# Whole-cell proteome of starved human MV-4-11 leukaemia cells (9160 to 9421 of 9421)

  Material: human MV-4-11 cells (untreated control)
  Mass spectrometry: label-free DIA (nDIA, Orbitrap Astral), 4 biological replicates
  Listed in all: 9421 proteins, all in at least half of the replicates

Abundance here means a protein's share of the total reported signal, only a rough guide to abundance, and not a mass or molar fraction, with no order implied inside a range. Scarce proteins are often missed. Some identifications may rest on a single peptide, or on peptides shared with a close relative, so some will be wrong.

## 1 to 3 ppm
gene_name	protein
BATF3	Basic leucine zipper transcriptional factor ATF-like 3
BBS9	Protein PTHB1
BFAR	Bifunctional apoptosis regulator
C1orf74	UPF0739 protein C1orf74
CBFA2T2	Protein CBFA2T2
CDC25B	M-phase inducer phosphatase 2
CTSO	Cathepsin O
CYTIP	Cytohesin-interacting protein
ENKD1	Enkurin domain-containing protein 1
ERCC6L2	DNA excision repair protein ERCC-6-like 2
GMCL1	Germ cell-less protein-like 1
IMMP1L	Mitochondrial inner membrane protease subunit 1
INPP5E	Phosphatidylinositol polyphosphate 5-phosphatase type IV
JUN	Transcription factor Jun
LIPT2	Octanoyl-[acyl-carrier-protein]:protein N-octanoyltransferase LIPT2, mitochondrial
MOSPD1	Motile sperm domain-containing protein 1
NEFL	Neurofilament light polypeptide
P2RX7	P2X purinoceptor 7
PIGV	GPI alpha-1,6-mannosyltransferase 2
PLEKHG5	Pleckstrin homology domain-containing family G member 5
PMS2CL	Protein PMS2CL
PPP2R5B	Serine/threonine-protein phosphatase 2A 56 kDa regulatory subunit beta isoform
PPRC1	Peroxisome proliferator-activated receptor gamma coactivator-related protein 1
RABL2B	Rab-like protein 2B
RADIL	Ras-associating and dilute domain-containing protein
RC3H2	Roquin-2
RCBTB2	RCC1 and BTB domain-containing protein 2
RGS3	Regulator of G-protein signaling 3
SIPA1L2	Signal-induced proliferation-associated 1-like protein 2
SLC28A3	Solute carrier family 28 member 3
SLCO3A1	Solute carrier organic anion transporter family member 3A1
SV2A	Synaptic vesicle glycoprotein 2A
TESK1	Dual specificity testis-specific protein kinase 1
TMEM248	Transmembrane protein 248
TRIM62	E3 ubiquitin-protein ligase TRIM62
TRIM8	E3 ubiquitin-protein ligase TRIM8
TSPYL2	Testis-specific Y-encoded-like protein 2
UCP2	Dicarboxylate carrier SLC25A8
USP12	Ubiquitin carboxyl-terminal hydrolase 12
USP31	Ubiquitin carboxyl-terminal hydrolase 31
ZFAT	Zinc finger protein ZFAT
ZFPM1	Zinc finger protein ZFPM1
ZNF202	Zinc finger protein 202
ZNF225	Zinc finger protein 225
ZNF354A	Zinc finger protein 354A
ZNF544	Zinc finger protein 544
ZNF548	Zinc finger protein 548
ZNF551	Zinc finger protein 551
ZNF736	Zinc finger protein 736
ZNF77	Zinc finger protein 77
ZNF808	Zinc finger protein 808
ZNF84	Zinc finger protein 84

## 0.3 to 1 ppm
gene	protein_name
ABHD2	Monoacylglycerol lipase ABHD2
ACTL8	Actin-like protein 8
ACVRL1	Activin receptor type-1-like
ADCK2	Uncharacterized aarF domain-containing protein kinase 2
AJUBA	LIM domain-containing protein ajuba
AKIP1	A-kinase-interacting protein 1
ARSG	Arylsulfatase G
ASB2	Ankyrin repeat and SOCS box protein 2
ASPHD1	Aspartate beta-hydroxylase domain-containing protein 1
ASPHD2	Aspartate beta-hydroxylase domain-containing protein 2
ATG10	Ubiquitin-like-conjugating enzyme ATG10
ATP10A	Phospholipid-transporting ATPase VA
ATXN7L1	Ataxin-7-like protein 1
B3GALNT1	UDP-GalNAc:beta-1,3-N-acetylgalactosaminyltransferase 1
B9D1	B9 domain-containing protein 1
BHLHE40	Class E basic helix-loop-helix protein 40
BMPR1A	Bone morphogenetic protein receptor type-1A
BPIFB1	BPI fold-containing family B member 1
BTBD7	BTB/POZ domain-containing protein 7
C3orf33	Protein C3orf33
C8orf76	Uncharacterized protein C8orf76
CAMTA1	Calmodulin-binding transcription activator 1
CARD14	Caspase recruitment domain-containing protein 14
CCDC15	Coiled-coil domain-containing protein 15
CCR6	C-C chemokine receptor type 6
CCSAP	Centriole, cilia and spindle-associated protein
CDC25A	M-phase inducer phosphatase 1
CDIP1	Cell death-inducing p53-target protein 1
CDKL5	Cyclin-dependent kinase-like 5
CDNF	Cerebral dopamine neurotrophic factor
CEL	Bile salt-activated lipase
CEP68	Centrosomal protein of 68 kDa
CHPT1	Cholinephosphotransferase 1
COL10A1	Collagen alpha-1(X) chain
CORO6	Coronin-6
CRLS1	Cardiolipin synthase (CMP-forming)
CSMD3	CUB and sushi domain-containing protein 3
CXCR3	C-X-C chemokine receptor type 3
CYSLTR1	Cysteinyl leukotriene receptor 1
DNAH1	Dynein axonemal heavy chain 1
DNASE1	Deoxyribonuclease-1
DOC2A	Double C2-like domain-containing protein alpha
DPEP2	Dipeptidase 2
DPF3	Zinc finger protein DPF3
DSG1	Desmoglein-1
DUSP14	Dual specificity protein phosphatase 14
DUSP9	Dual specificity protein phosphatase 9
E2F1	Transcription factor E2F1
ENOX2	Ecto-NOX disulfide-thiol exchanger 2
ENPP2	Autotaxin
ERMAP	Erythroid membrane-associated protein
ERMARD	Endoplasmic reticulum membrane-associated RNA degradation protein
FAM219B	Protein FAM219B
FAM89B	Leucine repeat adapter protein 25
FBF1	Fas-binding factor 1
FBXO34	F-box only protein 34
FBXO44	F-box only protein 44
FBXW7	F-box/WD repeat-containing protein 7
FKTN	Ribitol-5-phosphate transferase FKTN
FLG2	Filaggrin-2
GAS2L3	GAS2-like protein 3
GRIN2A	Glutamate receptor ionotropic, NMDA 2A
H1-6	Histone H1t
HARBI1	Putative nuclease HARBI1
HBP1	HMG box-containing protein 1
HDAC9	Histone deacetylase 9
HEXIM2	Protein HEXIM2
HHIPL1	HHIP-like protein 1
HINFP	Histone H4 transcription factor
HIPK1	Homeodomain-interacting protein kinase 1
HIPK3	Homeodomain-interacting protein kinase 3
HMGN3	High mobility group nucleosome-binding domain-containing protein 3
HOXC6	Homeobox protein Hox-C6
HSF2	Heat shock factor protein 2
IFFO1	Non-homologous end joining factor IFFO1
IFT70B	Intraflagellar transport protein 70B
IL6R	Interleukin-6 receptor subunit alpha
JAK3	Tyrosine-protein kinase JAK3
KCTD17	BTB/POZ domain-containing protein KCTD17
KIAA1328	Protein hinderin
KIAA1958	Uncharacterized protein KIAA1958
KIF24	Kinesin-like protein KIF24
KLF4	Krueppel-like factor 4
LPO	Lactoperoxidase
LRRC34	Leucine-rich repeat-containing protein 34
LRRC8B	Volume-regulated anion channel subunit LRRC8B
MAFK	Transcription factor MafK
MEIOB	Meiosis-specific with OB domain-containing protein
METTL4	N(6)-adenine-specific methyltransferase METTL4
MKRN3	E3 ubiquitin-protein ligase makorin-3
MSRB1	Methionine-R-sulfoxide reductase B1
MXD3	Max dimerization protein 3
MYPOP	Myb-related transcription factor, partner of profilin
NBDY	Negative regulator of P-body association
NDUFAF8	NADH dehydrogenase [ubiquinone] 1 alpha subcomplex assembly factor 8
NEIL1	Endonuclease 8-like 1
NLK	Serine/threonine-protein kinase NLK
NOD1	Nucleotide-binding oligomerization domain-containing protein 1
ORAI2	Protein orai-2
PABPC1L	Polyadenylate-binding protein 1-like
PDIK1L	Serine/threonine-protein kinase PDIK1L
PLK4	Serine/threonine-protein kinase PLK4
PRICKLE3	Prickle planar cell polarity protein 3
PTX3	Pentraxin-related protein PTX3
RALGDS	Ral guanine nucleotide dissociation stimulator
RBM44	RNA-binding protein 44
RBM48	RNA-binding protein 48
RTL10	Protein Bop
RTL6	Retrotransposon Gag-like protein 6
RXFP1	Relaxin receptor 1
SAGE1	Sarcoma antigen 1
SEMA7A	Semaphorin-7A
SFI1	Protein SFI1 homolog
SIPA1L1	Signal-induced proliferation-associated 1-like protein 1
SLC39A9	Zinc transporter ZIP9
SLC48A1	Heme transporter HRG1
SMAD6	Mothers against decapentaplegic homolog 6
SNRPG	Small nuclear ribonucleoprotein G
SOX12	Transcription factor SOX-12
SPHK1	Sphingosine kinase 1
SSR2	Translocon-associated protein subunit beta
ST3GAL6	Type 2 lactosamine alpha-2,3-sialyltransferase
STK40	Serine/threonine-protein kinase 40
STON2	Stonin-2
TBKBP1	TANK-binding kinase 1-binding protein 1
TBX20	T-box transcription factor TBX20
TENT5A	Terminal nucleotidyltransferase 5A
TENT5C	Terminal nucleotidyltransferase 5C
TLR6	Toll-like receptor 6
TNFRSF10C	Tumor necrosis factor receptor superfamily member 10C
TNKS2	Poly [ADP-ribose] polymerase tankyrase-2
TOB2	Protein Tob2
TOX2	TOX high mobility group box family member 2
TREM2	Triggering receptor expressed on myeloid cells 2
TRIM39	E3 ubiquitin-protein ligase TRIM39
TRIM72	Tripartite motif-containing protein 72
TSPAN32	Tetraspanin-32
TULP4	Tubby-related protein 4
UBASH3A	Ubiquitin-associated and SH3 domain-containing protein A
UBXN2A	UBX domain-containing protein 2A
USP27X	Ubiquitin carboxyl-terminal hydrolase 27
USP35	Ubiquitin carboxyl-terminal hydrolase 35
USP45	Ubiquitin carboxyl-terminal hydrolase 45
USP54	Ubiquitin carboxyl-terminal hydrolase 54
VILL	Villin-like protein
VWA1	von Willebrand factor A domain-containing protein 1
XRCC2	DNA repair protein XRCC2
ZBTB49	Zinc finger and BTB domain-containing protein 49
ZCWPW1	Zinc finger CW-type PWWP domain protein 1
ZFP3	Zinc finger protein 3 homolog
ZFP37	Zinc finger protein 37 homolog
ZNF20	Zinc finger protein 20
ZNF200	Zinc finger protein 200
ZNF221	Zinc finger protein 221
ZNF234	Zinc finger protein 234
ZNF253	Zinc finger protein 253
ZNF26	Zinc finger protein 26
ZNF263	Zinc finger protein 263
ZNF280B	Zinc finger protein 280B
ZNF286A	Zinc finger protein 286A
ZNF304	Zinc finger protein 304
ZNF32	Zinc finger protein 32
ZNF337	Zinc finger protein 337
ZNF398	Zinc finger protein 398
ZNF43	Zinc finger protein 43
ZNF490	Zinc finger protein 490
ZNF567	Zinc finger protein 567
ZNF585B	Zinc finger protein 585B
ZNF614	Zinc finger protein 614
ZNF699	Zinc finger protein 699
ZNF701	Zinc finger protein 701
ZNF71	Endothelial zinc finger protein induced by tumor necrosis factor alpha
ZNF724	Zinc finger protein 724
ZNF746	Zinc finger protein 746
ZNF761	Zinc finger protein 761
ZNF783	Zinc finger protein 783
ZNF816	Zinc finger protein 816
ZNG1C/ZNG1E	Zinc-regulated GTPase metalloprotein activator 1C
ZSCAN2	Zinc finger and SCAN domain-containing protein 2
ZSCAN31	Zinc finger and SCAN domain-containing protein 31

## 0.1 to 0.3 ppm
gene_name	protein_name
ADGRB1	Adhesion G protein-coupled receptor B1
BICDL1	BICD family-like cargo adapter 1
BMP8A	Bone morphogenetic protein 8A
CEP57L1	Centrosomal protein CEP57L1
FAM234B	Protein FAM234B
HILPDA	Hypoxia-inducible lipid droplet-associated protein
HRNR	Hornerin
KCNQ1	Potassium voltage-gated channel subfamily KQT member 1
MST1	Hepatocyte growth factor-like protein
PHOSPHO2	Pyridoxal phosphate phosphatase PHOSPHO2
PPARGC1B	Peroxisome proliferator-activated receptor gamma coactivator 1-beta
SFTPD	Pulmonary surfactant-associated protein D
TFR2	Transferrin receptor protein 2
TMEM9B	Transmembrane protein 9B
XBP1	X-box-binding protein 1
ZMAT3	Zinc finger matrin-type protein 3
ZNF175	Zinc finger protein 175
ZNF213	Zinc finger protein 213
ZNF556	Zinc finger protein 556
ZNF575	Zinc finger protein 575
ZNF615	Zinc finger protein 615
ZSCAN20	Zinc finger and SCAN domain-containing protein 20

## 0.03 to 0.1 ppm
gene	protein
C1orf216	UPF0500 protein C1orf216
IL2RA	Interleukin-2 receptor subunit alpha
TEAD4	Transcriptional enhancer factor TEF-3
TXLNGY	Putative gamma-taxilin 2
ZNF134	Zinc finger protein 134
ZNF606	Zinc finger protein 606

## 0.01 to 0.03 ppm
gene	protein_name
PGAM4	Probable phosphoglycerate mutase 4
ZNF530	Zinc finger protein 530